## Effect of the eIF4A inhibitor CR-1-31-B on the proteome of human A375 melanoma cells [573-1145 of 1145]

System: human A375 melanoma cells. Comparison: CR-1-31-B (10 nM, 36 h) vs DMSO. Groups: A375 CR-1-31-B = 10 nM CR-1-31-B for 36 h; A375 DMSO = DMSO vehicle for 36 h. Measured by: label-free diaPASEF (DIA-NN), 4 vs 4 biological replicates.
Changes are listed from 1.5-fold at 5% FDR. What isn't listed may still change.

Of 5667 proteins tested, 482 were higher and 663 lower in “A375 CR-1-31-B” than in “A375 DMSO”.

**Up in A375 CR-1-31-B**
• RPL35; 1.7-fold, 4/4 agree
• MAP2K7; 1.7-fold, 4/4 agree
• ERF; 1.7-fold, 4/4 agree
• HMOX1; 1.7-fold, 4/4 agree
• DDX21; 1.7-fold, 4/4 agree
• SLC35E1; 1.7-fold, 4/4 agree
• SRPRB; 1.7-fold, 4/4 agree
• AKAP12; 1.7-fold, 4/4 agree
• DCP1A; 1.7-fold, 4/4 agree
• KYNU; 1.7-fold, 4/4 agree
• USP11; 1.7-fold, 4/4 agree
• PDCD11; 1.7-fold, 4/4 agree
• FAHD1; 1.7-fold, 4/4 agree
• TUBB4A; 1.7-fold, 4/4 agree
• ALDH1A3; 1.7-fold, 4/4 agree
• Small ribosomal subunit protein bS6m (A0ABB0MV19); 1.7-fold, 4/4 agree
• HNRNPDL; 1.7-fold, 4/4 agree
• DSP; 1.7-fold, 3/3 agree
• PLPP2; 1.7-fold, 4/4 agree
• MTMR12; 1.7-fold, 4/4 agree
• TTC33; 1.7-fold, 4/4 agree
• CIRBP; 1.7-fold, 4/4 agree
• IL13RA2; 1.7-fold, 4/4 agree
• NEFL; 1.7-fold, 4/4 agree
• PTGES; 1.7-fold, 4/4 agree
• ATAD1; 1.7-fold, 4/4 agree
• RSBN1; 1.7-fold, 4/4 agree
• ZFP36L2; 1.7-fold, 4/4 agree
• RASAL2; 1.7-fold, 4/4 agree
• TRPV4; 1.7-fold, 4/4 agree
• RASA2; 1.7-fold, 4/4 agree
• SDAD1; 1.7-fold, 4/4 agree
• GARS1; 1.7-fold, 4/4 agree
• ATXN7; 1.7-fold, 4/4 agree
• TWF1; 1.7-fold, 4/4 agree
• MFN1; 1.7-fold, 4/4 agree
• HLA-A; 1.7-fold, 4/4 agree
• TPCN1; 1.7-fold, 4/4 agree
• GRPEL1; 1.7-fold, 4/4 agree
• RSL24D1; 1.7-fold, 4/4 agree
• SLX9; 1.7-fold, 4/4 agree
• TM9SF4; 1.7-fold, 4/4 agree
• FEM1B; 1.7-fold, 4/4 agree
• ZNF281; 1.7-fold, 4/4 agree
• MAP3K1; 1.7-fold, 4/4 agree
• SIK3; 1.6-fold, 4/4 agree
• CALCOCO2; 1.6-fold, 4/4 agree
• GOLT1B; 1.6-fold, 4/4 agree
• RPL22; 1.6-fold, 4/4 agree
• CD109; 1.6-fold, 4/4 agree
• EHD4; 1.6-fold, 4/4 agree
• MTCH2; 1.6-fold, 4/4 agree
• DDX24; 1.6-fold, 4/4 agree
• PYGB; 1.6-fold, 4/4 agree
• TSC1; 1.6-fold, 3/3 agree
• SRSF6; 1.6-fold, 4/4 agree
• RPF1; 1.6-fold, 4/4 agree
• CCNT1; 1.6-fold, 4/4 agree
• SEC14L2; 1.6-fold, 4/4 agree
• HSD17B12; 1.6-fold, 4/4 agree
• ETV3; 1.6-fold, 4/4 agree
• CAPRIN1; 1.6-fold, 4/4 agree
• METTL2B; 1.6-fold, 4/4 agree
• DDX5; 1.6-fold, 4/4 agree
• PPFIBP1; 1.6-fold, 4/4 agree
• SURF6; 1.6-fold, 4/4 agree
• SSR4; 1.6-fold, 4/4 agree
• TRMU; 1.6-fold, 4/4 agree
• NOCT; 1.6-fold, 4/4 agree
• HSPA9; 1.6-fold, 4/4 agree
• ZBTB21; 1.6-fold, 4/4 agree
• RUNX3; 1.6-fold, 4/4 agree
• TMX3; 1.6-fold, 4/4 agree
• EEF1A2; 1.6-fold, 4/4 agree
• SON; 1.6-fold, 4/4 agree
• SLC12A7; 1.6-fold, 4/4 agree
• YARS2; 1.6-fold, 4/4 agree
• CLPTM1; 1.6-fold, 4/4 agree
• SSR1; 1.6-fold, 4/4 agree
• NDUFAF5; 1.6-fold, 4/4 agree
• SELENOM; 1.6-fold, 4/4 agree
• EXOG; 1.6-fold, 4/4 agree
• TAGLN3; 1.6-fold, 4/4 agree
• ALYREF; 1.6-fold, 4/4 agree
• SLC4A1AP; 1.6-fold, 4/4 agree
• TRIM47; 1.6-fold, 4/4 agree
• CTSL; 1.6-fold, 4/4 agree
• ATL2; 1.6-fold, 4/4 agree
• NPHP3; 1.6-fold, 4/4 agree
• NOC3L; 1.6-fold, 4/4 agree
• TMEM106B; 1.6-fold, 4/4 agree
• TPP2; 1.6-fold, 4/4 agree
• NOP53; 1.6-fold, 4/4 agree
• LRIF1; 1.6-fold, 4/4 agree
• RPS28; 1.6-fold, 4/4 agree
• DLST; 1.6-fold, 4/4 agree
• STX12; 1.6-fold, 4/4 agree
• NCEH1; 1.6-fold, 4/4 agree
• PUM3; 1.6-fold, 4/4 agree
• PDLIM7; 1.6-fold, 4/4 agree
• NT5DC3; 1.6-fold, 4/4 agree
• RBM28; 1.6-fold, 4/4 agree
• RELB; 1.6-fold, 4/4 agree
• FTH1; 1.6-fold, 4/4 agree
• BZW1; 1.6-fold, 4/4 agree
• GTPBP4; 1.6-fold, 4/4 agree
• CD58; 1.6-fold, 4/4 agree
• RALB; 1.6-fold, 4/4 agree
• HSPA13; 1.6-fold, 4/4 agree
• VAMP2; 1.6-fold, 4/4 agree
• TACC3; 1.6-fold, 4/4 agree
• DIPK2A; 1.6-fold, 4/4 agree
• UQCRB; 1.6-fold, 4/4 agree
• SEC24B; 1.6-fold, 4/4 agree
• LDHA; 1.6-fold, 4/4 agree
• PIP5K1A; 1.6-fold, 4/4 agree
• SYNJ2; 1.6-fold, 4/4 agree
• SLC26A2; 1.6-fold, 4/4 agree
• CCPG1; 1.6-fold, 4/4 agree
• TSR1; 1.6-fold, 4/4 agree
• RRP12; 1.6-fold, 4/4 agree
• PKM; 1.6-fold, 4/4 agree
• BSDC1; 1.6-fold, 4/4 agree
• CDH13; 1.6-fold, 4/4 agree
• TXNDC15; 1.6-fold, 4/4 agree
• STX5; 1.6-fold, 4/4 agree
• TMEM97; 1.6-fold, 4/4 agree
• H3C1/H3-4/H3C15/…; 1.6-fold, 4/4 agree
• UBLCP1; 1.6-fold, 4/4 agree
• ESF1; 1.6-fold, 4/4 agree
• UQCRC2; 1.6-fold, 4/4 agree
• TIMM29; 1.6-fold, 4/4 agree
• DKC1; 1.6-fold, 4/4 agree
• VWA8; 1.6-fold, 4/4 agree
• CD55; 1.6-fold, 4/4 agree
• SPAG1; 1.6-fold, 4/4 agree
• CLMP; 1.6-fold, 4/4 agree
• RPS13; 1.6-fold, 4/4 agree
• LARP1B; 1.6-fold, 4/4 agree
• INCENP; 1.6-fold, 4/4 agree
• SLC25A4; 1.6-fold, 4/4 agree
• CCNB1; 1.6-fold, 4/4 agree
• RCN1; 1.6-fold, 4/4 agree
• PCF11; 1.6-fold, 4/4 agree
• ACO2; 1.6-fold, 4/4 agree
• SRSF5; 1.6-fold, 4/4 agree
• S100A11; 1.6-fold, 4/4 agree
• NDRG1; 1.5-fold, 4/4 agree
• RPS18; 1.5-fold, 4/4 agree
• CPOX; 1.5-fold, 4/4 agree
• NEDD4; 1.5-fold, 4/4 agree
• RPL13A; 1.5-fold, 4/4 agree
• KIRREL1; 1.5-fold, 4/4 agree
• CDC37L1; 1.5-fold, 4/4 agree
• HMGCS1; 1.5-fold, 4/4 agree
• SERPINE2; 1.5-fold, 4/4 agree
• TMEM11; 1.5-fold, 4/4 agree
• EIF3J; 1.5-fold, 4/4 agree
• UQCRH; 1.5-fold, 4/4 agree
• CUX1; 1.5-fold, 4/4 agree
• DCP2; 1.5-fold, 4/4 agree
• G3BP1; 1.5-fold, 4/4 agree
• TMEM70; 1.5-fold, 4/4 agree
• SLC4A7; 1.5-fold, 4/4 agree
• HNRNPA1; 1.5-fold, 4/4 agree
• NDUFA2; 1.5-fold, 4/4 agree
• SEC24A; 1.5-fold, 4/4 agree
• TUBA1C; 1.5-fold, 4/4 agree
• NOC2L; 1.5-fold, 4/4 agree
• RPS5; 1.5-fold, 4/4 agree
• RPS4X; 1.5-fold, 4/4 agree
• CAVIN1; 1.5-fold, 4/4 agree
• ZCCHC8; 1.5-fold, 4/4 agree
• SMARCAD1; 1.5-fold, 4/4 agree
• NENF; 1.5-fold, 4/4 agree
• KLHL18; 1.5-fold, 4/4 agree
• DDX56; 1.5-fold, 4/4 agree
• RAP2C; 1.5-fold, 4/4 agree
• MTMR2; 1.5-fold, 4/4 agree
• RPS6; 1.5-fold, 4/4 agree
• SMN1; 1.5-fold, 4/4 agree
• ERP29; 1.5-fold, 4/4 agree
• STOM; 1.5-fold, 4/4 agree
• SDHAF2; 1.5-fold, 4/4 agree
• BYSL; 1.5-fold, 4/4 agree
• MRPL54; 1.5-fold, 4/4 agree
• SRSF4; 1.5-fold, 4/4 agree
• HSPD1; 1.5-fold, 4/4 agree
• RBM7; 1.5-fold, 4/4 agree
• COX7A2L; 1.5-fold, 4/4 agree
• MIER1; 1.5-fold, 4/4 agree
• HSPA5; 1.5-fold, 4/4 agree
• RPL7L1; 1.5-fold, 4/4 agree
• MAK16; 1.5-fold, 4/4 agree
• APTX; 1.5-fold, 4/4 agree
• RSL1D1; 1.5-fold, 4/4 agree
• URGCP; 1.5-fold, 4/4 agree
• ACOT9; 1.5-fold, 4/4 agree
• RPL10A; 1.5-fold, 4/4 agree
• NDUFA4; 1.5-fold, 4/4 agree
• FLNB; 1.5-fold, 4/4 agree
• SLC35F2; 1.5-fold, 4/4 agree
• CCDC137; 1.5-fold, 4/4 agree
• ABCF2; 1.5-fold, 4/4 agree
• HMGA2; 1.5-fold, 4/4 agree
• SACS; 1.5-fold, 4/4 agree
• CEBPZ; 1.5-fold, 4/4 agree
• MRPS24; 1.5-fold, 4/4 agree
• COX5A; 1.5-fold, 4/4 agree
• ST7; 1.5-fold, 4/4 agree
• PAK1IP1; 1.5-fold, 4/4 agree
• DDX52; 1.5-fold, 4/4 agree
• MGAT1; 1.5-fold, 4/4 agree
• TOR1A; 1.5-fold, 4/4 agree
• TMPPE; 1.5-fold, 4/4 agree
• DERL2; 1.5-fold, 4/4 agree
• RPS12; 1.5-fold, 4/4 agree
• ID1; 1.5-fold, 4/4 agree
• SNIP1; 1.5-fold, 4/4 agree
• ZNF207; 1.5-fold, 4/4 agree
• EIF4A3; 1.5-fold, 4/4 agree
• RPS27A; 1.5-fold, 4/4 agree
• RPS11; 1.5-fold, 4/4 agree
• SH3BGRL3; 1.5-fold, 4/4 agree
• PLK1; 1.5-fold, 4/4 agree
• SCFD1; 1.5-fold, 4/4 agree
• RPS29; 1.5-fold, 4/4 agree
• MRTO4; 1.5-fold, 4/4 agree
• RPL26; 1.5-fold, 4/4 agree

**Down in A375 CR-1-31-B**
• NIPBL; 1.8-fold, 4/4 agree
• SAMD4B; 1.8-fold, 4/4 agree
• KDM1B; 1.8-fold, 4/4 agree
• CAT; 1.8-fold, 4/4 agree
• USP9Y; 1.8-fold, 3/3 agree
• RABEPK; 1.8-fold, 4/4 agree
• NMRAL1; 1.8-fold, 4/4 agree
• DARS2; 1.8-fold, 4/4 agree
• CTBP2; 1.8-fold, 4/4 agree
• TBC1D1; 1.8-fold, 2/2 agree
• IRF3; 1.8-fold, 4/4 agree
• PDE6D; 1.8-fold, 4/4 agree
• ADAM17; 1.8-fold, 3/3 agree
• SFN; 1.8-fold, 4/4 agree
• RPS6KB1; 1.8-fold, 3/3 agree
• DYNC2I2; 1.8-fold, 3/3 agree
• RSAD1; 1.8-fold, 2/2 agree
• PHKA1; 1.8-fold, 4/4 agree
• STAT6; 1.8-fold, 4/4 agree
• LRATD2; 1.8-fold, 4/4 agree
• TWNK; 1.8-fold, 3/3 agree
• XPO6; 1.8-fold, 4/4 agree
• MINK1; 1.8-fold, 3/3 agree
• TANC1; 1.8-fold, 4/4 agree
• PDXK; 1.8-fold, 4/4 agree
• MTFR1L; 1.8-fold, 4/4 agree
• REPS1; 1.8-fold, 4/4 agree
• RAD51C; 1.8-fold, 2/2 agree
• ARF6; 1.8-fold, 4/4 agree
• CSK; 1.8-fold, 4/4 agree
• ABCB6; 1.8-fold, 4/4 agree
• ACSS2; 1.8-fold, 4/4 agree
• MEX3A; 1.8-fold, 4/4 agree
• P4HA2; 1.8-fold, 4/4 agree
• USP48; 1.8-fold, 4/4 agree
• MAGEA4; 1.8-fold, 4/4 agree
• TTC19; 1.8-fold, 4/4 agree
• SVIL; 1.8-fold, 4/4 agree
• DHRS1; 1.8-fold, 4/4 agree
• PAAF1; 1.8-fold, 4/4 agree
• ACYP1; 1.8-fold, 4/4 agree
• GRB10; 1.8-fold, 4/4 agree
• ANXA11; 1.8-fold, 4/4 agree
• ZNF609; 1.8-fold, 3/3 agree
• SH3BP5L; 1.8-fold, 4/4 agree
• CREBBP; 1.8-fold, 4/4 agree
• NQO2; 1.8-fold, 3/3 agree
• PNKP; 1.8-fold, 4/4 agree
• RAD54L2; 1.8-fold, 3/3 agree
• FIBP; 1.8-fold, 3/3 agree
• ATXN10; 1.8-fold, 4/4 agree
• TMOD2; 1.7-fold, 3/3 agree
• PRXL2A; 1.7-fold, 4/4 agree
• EEF2K; 1.7-fold, 3/3 agree
• TKFC; 1.7-fold, 4/4 agree
• GCAT; 1.7-fold, 4/4 agree
• MEF2D; 1.7-fold, 4/4 agree
• RPL22L1; 1.7-fold, 4/4 agree
• ARHGAP5; 1.7-fold, 4/4 agree
• SNCA; 1.7-fold, 4/4 agree
• FHL1; 1.7-fold, 4/4 agree
• ARL6IP4; 1.7-fold, 4/4 agree
• GMPPA; 1.7-fold, 4/4 agree
• INPPL1; 1.7-fold, 4/4 agree
• TLE1; 1.7-fold, 4/4 agree
• SUOX; 1.7-fold, 2/2 agree
• BCL9; 1.7-fold, 4/4 agree
• DYRK1A; 1.7-fold, 4/4 agree
• SLC6A6; 1.7-fold, 4/4 agree
• MADD; 1.7-fold, 4/4 agree
• SELENOO; 1.7-fold, 4/4 agree
• GALK1; 1.7-fold, 4/4 agree
• PPP2R1B; 1.7-fold, 4/4 agree
• EPDR1; 1.7-fold, 4/4 agree
• RCN3; 1.7-fold, 3/3 agree
• RAB3D; 1.7-fold, 4/4 agree
• NUF2; 1.7-fold, 4/4 agree
• STAT3; 1.7-fold, 4/4 agree
• ACTL8; 1.7-fold, 4/4 agree
• H6PD; 1.7-fold, 4/4 agree
• UGGT2; 1.7-fold, 4/4 agree
• MTMR1; 1.7-fold, 4/4 agree
• HMGN5; 1.7-fold, 4/4 agree
• ATP2B1; 1.7-fold, 4/4 agree
• RBFOX2; 1.7-fold, 4/4 agree
• PPP1R9B; 1.7-fold, 4/4 agree
• PABIR1; 1.7-fold, 2/2 agree
• EPN1; 1.7-fold, 4/4 agree
• TIPIN; 1.7-fold, 4/4 agree
• SRC; 1.7-fold, 4/4 agree
• MAPK14; 1.7-fold, 4/4 agree
• BABAM1; 1.7-fold, 4/4 agree
• TRAPPC3; 1.7-fold, 4/4 agree
• CUL3; 1.7-fold, 4/4 agree
• UBE2E2; 1.7-fold, 4/4 agree
• SCRN2; 1.7-fold, 4/4 agree
• MPRIP; 1.7-fold, 4/4 agree
• SHROOM1; 1.7-fold, 4/4 agree
• PDK3; 1.7-fold, 3/3 agree
• ENG; 1.7-fold, 4/4 agree
• RNASEH2C; 1.7-fold, 4/4 agree
• DNASE2; 1.7-fold, 4/4 agree
• RASSF8; 1.7-fold, 4/4 agree
• TAF6L; 1.7-fold, 4/4 agree
• AMFR; 1.7-fold, 3/3 agree
• CBX4; 1.7-fold, 4/4 agree
• DMXL2; 1.7-fold, 2/2 agree
• USP19; 1.7-fold, 4/4 agree
• PRUNE1; 1.7-fold, 4/4 agree
• FLOT1; 1.7-fold, 4/4 agree
• RPTOR; 1.7-fold, 4/4 agree
• NF2; 1.7-fold, 4/4 agree
• SMAP2; 1.7-fold, 4/4 agree
• MIB1; 1.7-fold, 2/2 agree
• CNOT1; 1.7-fold, 4/4 agree
• PRKAR2B; 1.7-fold, 4/4 agree
• MCRIP1; 1.7-fold, 4/4 agree
• HEBP2; 1.7-fold, 4/4 agree
• TRIM11; 1.7-fold, 3/3 agree
• CDK5; 1.7-fold, 4/4 agree
• DCAF6; 1.7-fold, 3/3 agree
• STARD3; 1.7-fold, 2/2 agree
• ALAD; 1.7-fold, 4/4 agree
• MAP2K6; 1.7-fold, 4/4 agree
• PIK3R2; 1.7-fold, 4/4 agree
• PSPH; 1.7-fold, 4/4 agree
• MRC2; 1.7-fold, 4/4 agree
• PAK1; 1.7-fold, 4/4 agree
• UXT; 1.7-fold, 4/4 agree
• ELMO2; 1.7-fold, 4/4 agree
• RNASEH2B; 1.7-fold, 4/4 agree
• PALS1; 1.7-fold, 4/4 agree
• EPN2; 1.7-fold, 3/3 agree
• FRYL; 1.7-fold, 4/4 agree
• ATG13; 1.7-fold, 4/4 agree
• PAFAH1B1; 1.7-fold, 4/4 agree
• CARMIL1; 1.7-fold, 2/2 agree
• DBI; 1.7-fold, 4/4 agree
• AP5B1; 1.7-fold, 4/4 agree
• ZZEF1; 1.7-fold, 4/4 agree
• NOTCH2; 1.7-fold, 4/4 agree
• AMPD2; 1.7-fold, 4/4 agree
• NAA11; 1.7-fold, 4/4 agree
• VAMP8; 1.7-fold, 4/4 agree
• HMG20A; 1.7-fold, 4/4 agree
• PTK7; 1.7-fold, 4/4 agree
• FMN1; 1.6-fold, 4/4 agree
• SCAP; 1.6-fold, 4/4 agree
• IFT140; 1.6-fold, 4/4 agree
• DHX34; 1.6-fold, 4/4 agree
• ARMC9; 1.6-fold, 4/4 agree
• IDH1; 1.6-fold, 4/4 agree
• HECTD1; 1.6-fold, 4/4 agree
• UBR2; 1.6-fold, 4/4 agree
• C9orf72; 1.6-fold, 4/4 agree
• TPX2; 1.6-fold, 4/4 agree
• SH2B3; 1.6-fold, 4/4 agree
• NLRX1; 1.6-fold, 4/4 agree
• FSD1; 1.6-fold, 4/4 agree
• ELP1; 1.6-fold, 4/4 agree
• GINS4; 1.6-fold, 4/4 agree
• CDK8; 1.6-fold, 4/4 agree
• CHAF1A; 1.6-fold, 4/4 agree
• ANP32E; 1.6-fold, 4/4 agree
• NACC1; 1.6-fold, 4/4 agree
• PAPOLA; 1.6-fold, 4/4 agree
• SUN2; 1.6-fold, 4/4 agree
• PAIP1; 1.6-fold, 4/4 agree
• STN1; 1.6-fold, 2/2 agree
• ARMCX3; 1.6-fold, 4/4 agree
• AMOTL1; 1.6-fold, 4/4 agree
• MVD; 1.6-fold, 4/4 agree
• CFAP298; 1.6-fold, 4/4 agree
• TUBGCP4; 1.6-fold, 4/4 agree
• HOMER3; 1.6-fold, 4/4 agree
• BICD1; 1.6-fold, 2/2 agree
• RNF213; 1.6-fold, 4/4 agree
• MCMBP; 1.6-fold, 4/4 agree
• STUB1; 1.6-fold, 4/4 agree
• OMA1; 1.6-fold, 4/4 agree
• ADD1; 1.6-fold, 4/4 agree
• CNOT2; 1.6-fold, 4/4 agree
• MTERF3; 1.6-fold, 4/4 agree
• VPS33B; 1.6-fold, 4/4 agree
• GCLC; 1.6-fold, 4/4 agree
• AGTRAP; 1.6-fold, 4/4 agree
• HIRIP3; 1.6-fold, 4/4 agree
• KANK1; 1.6-fold, 3/3 agree
• BRK1; 1.6-fold, 4/4 agree
• CBS; 1.6-fold, 4/4 agree
• TASOR; 1.6-fold, 4/4 agree
• NCOA6; 1.6-fold, 3/3 agree
• SLMAP; 1.6-fold, 4/4 agree
• HCFC1; 1.6-fold, 4/4 agree
• AGMO; 1.6-fold, 4/4 agree
• MAP4K4; 1.6-fold, 4/4 agree
• CNOT3; 1.6-fold, 4/4 agree
• SCRIB; 1.6-fold, 4/4 agree
• PAK4; 1.6-fold, 4/4 agree
• NEDD1; 1.6-fold, 3/3 agree
• SELENON; 1.6-fold, 4/4 agree
• SKIC3; 1.6-fold, 4/4 agree
• UBXN6; 1.6-fold, 4/4 agree
• GAA; 1.6-fold, 4/4 agree
• IFI35; 1.6-fold, 4/4 agree
• SNX17; 1.6-fold, 4/4 agree
• PKMYT1; 1.6-fold, 3/3 agree
• MIDEAS; 1.6-fold, 4/4 agree
• ANKH; 1.6-fold, 4/4 agree
• VPS37C; 1.6-fold, 3/3 agree
• NOL3; 1.6-fold, 4/4 agree
• BRAT1; 1.6-fold, 4/4 agree
• DHPS; 1.6-fold, 4/4 agree
• SLK; 1.6-fold, 4/4 agree
• CNOT11; 1.6-fold, 4/4 agree
• HECTD3; 1.6-fold, 4/4 agree
• MPG; 1.6-fold, 4/4 agree
• PDK1; 1.6-fold, 4/4 agree
• FYCO1; 1.6-fold, 4/4 agree
• CEP131; 1.6-fold, 4/4 agree
• MAP4K5; 1.6-fold, 3/3 agree
• ERRFI1; 1.6-fold, 4/4 agree
• VPS51; 1.6-fold, 4/4 agree
• PKP4; 1.6-fold, 4/4 agree
• EHD3; 1.6-fold, 4/4 agree
• SKIC2; 1.6-fold, 4/4 agree
• ZNF512B; 1.6-fold, 4/4 agree
• AGPAT1; 1.6-fold, 4/4 agree
• ASCC3; 1.6-fold, 4/4 agree
• RNF14; 1.6-fold, 4/4 agree
• PHLDB2; 1.6-fold, 4/4 agree
• PNPLA2; 1.6-fold, 3/3 agree
• GPAT4; 1.6-fold, 3/3 agree
• NUDT3; 1.6-fold, 4/4 agree
• MACROD1; 1.6-fold, 4/4 agree
• BBX; 1.6-fold, 4/4 agree
• SHROOM2; 1.6-fold, 4/4 agree
• BCAM; 1.6-fold, 2/2 agree
• CRKL; 1.6-fold, 4/4 agree
• ARL2; 1.6-fold, 4/4 agree
• PPM1F; 1.6-fold, 4/4 agree
• PKN2; 1.6-fold, 4/4 agree
• PAGE2B/PAGE2; 1.6-fold, 4/4 agree
• BID; 1.6-fold, 4/4 agree
• PKP3; 1.6-fold, 4/4 agree
• ZFC3H1; 1.6-fold, 4/4 agree
• BAZ1A; 1.6-fold, 4/4 agree
• MAPKAPK2; 1.6-fold, 4/4 agree
• APEH; 1.6-fold, 4/4 agree
• PRKACA; 1.6-fold, 4/4 agree
• NR2C2AP; 1.6-fold, 4/4 agree
• ROCK1; 1.6-fold, 4/4 agree
• RNF31; 1.6-fold, 4/4 agree
• UBE2L6; 1.6-fold, 4/4 agree
• CYRIB; 1.6-fold, 4/4 agree
• NCS1; 1.6-fold, 4/4 agree
• DNAJC6; 1.6-fold, 4/4 agree
• XPO1; 1.6-fold, 4/4 agree
• MAU2; 1.6-fold, 4/4 agree
• PMS2; 1.6-fold, 4/4 agree
• COMT; 1.6-fold, 4/4 agree
• RNASEH2A; 1.6-fold, 4/4 agree
• FADS1; 1.5-fold, 3/3 agree
• ENSA; 1.5-fold, 4/4 agree
• PPP4R3B; 1.5-fold, 4/4 agree
• ESS2; 1.5-fold, 2/2 agree
• HP1BP3; 1.5-fold, 4/4 agree
• ERI1; 1.5-fold, 4/4 agree
• PPM1B; 1.5-fold, 4/4 agree
• TRAPPC1; 1.5-fold, 4/4 agree
• PTMS; 1.5-fold, 4/4 agree
• PAGE5; 1.5-fold, 4/4 agree
• POLD4; 1.5-fold, 2/2 agree
• GCDH; 1.5-fold, 4/4 agree
• NTMT1; 1.5-fold, 4/4 agree
• SPATS2; 1.5-fold, 4/4 agree
• CNPY3; 1.5-fold, 4/4 agree
• CDK12; 1.5-fold, 4/4 agree
• TFB1M; 1.5-fold, 4/4 agree
• TRIP6; 1.5-fold, 4/4 agree
• SSX2; 1.5-fold, 4/4 agree
• PRKD3; 1.5-fold, 4/4 agree
• TNRC6B; 1.5-fold, 4/4 agree
• TTC5; 1.5-fold, 4/4 agree
• CAP2; 1.5-fold, 4/4 agree
• TTYH3; 1.5-fold, 4/4 agree
• GNAQ; 1.5-fold, 4/4 agree
• TBC1D22A; 1.5-fold, 4/4 agree
• PRMT6; 1.5-fold, 3/3 agree
• POT1; 1.5-fold, 3/3 agree
• HK2; 1.5-fold, 4/4 agree
• CD2AP; 1.5-fold, 4/4 agree
• USP28; 1.5-fold, 4/4 agree
• PHKB; 1.5-fold, 4/4 agree
• BRD4; 1.5-fold, 4/4 agree
• NPRL3; 1.5-fold, 4/4 agree
• ISG15; 1.5-fold, 4/4 agree
• TOP2B; 1.5-fold, 4/4 agree
• TBL1X; 1.5-fold, 4/4 agree
• DHX57; 1.5-fold, 4/4 agree
• YY1; 1.5-fold, 4/4 agree
• ATG9A; 1.5-fold, 4/4 agree
• TUBGCP6; 1.5-fold, 3/3 agree
• PAWR; 1.5-fold, 4/4 agree
• GSN; 1.5-fold, 4/4 agree
• METTL26; 1.5-fold, 4/4 agree
• CD276; 1.5-fold, 4/4 agree
• CCS; 1.5-fold, 4/4 agree
• DICER1; 1.5-fold, 4/4 agree
• GEMIN6; 1.5-fold, 4/4 agree
• MPDZ; 1.5-fold, 4/4 agree
• LONP2; 1.5-fold, 4/4 agree
• IKBKB; 1.5-fold, 4/4 agree
• ARHGEF40; 1.5-fold, 4/4 agree
• BLVRA; 1.5-fold, 4/4 agree
• H1-0; 1.5-fold, 4/4 agree
• ZNF385A; 1.5-fold, 4/4 agree
• D2HGDH; 1.5-fold, 4/4 agree
• UBE2Q1; 1.5-fold, 4/4 agree
• KDM3B; 1.5-fold, 4/4 agree
• B4GAT1; 1.5-fold, 3/3 agree
• WRNIP1; 1.5-fold, 4/4 agree
• MFF; 1.5-fold, 4/4 agree
• PTPN9; 1.5-fold, 4/4 agree
• NAPRT; 1.5-fold, 3/3 agree
• SPART; 1.5-fold, 4/4 agree
• TFCP2; 1.5-fold, 4/4 agree
• KEAP1; 1.5-fold, 3/3 agree
• ERMP1; 1.5-fold, 4/4 agree
• TTC9C; 1.5-fold, 4/4 agree
• ISYNA1; 1.5-fold, 4/4 agree
• HELLS; 1.5-fold, 4/4 agree
• POLR3D; 1.5-fold, 4/4 agree
• ISG20; 1.5-fold, 4/4 agree
• HDDC3; 1.5-fold, 2/2 agree
• PLA2G15; 1.5-fold, 4/4 agree
• FDPS; 1.5-fold, 4/4 agree
• SLC25A1; 1.5-fold, 4/4 agree
• CHEK2; 1.5-fold, 4/4 agree
• VPS33A; 1.5-fold, 4/4 agree
• DNAAF10; 1.5-fold, 4/4 agree
• RALBP1; 1.5-fold, 4/4 agree
• PIK3CA; 1.5-fold, 4/4 agree
• ANP32A; 1.5-fold, 4/4 agree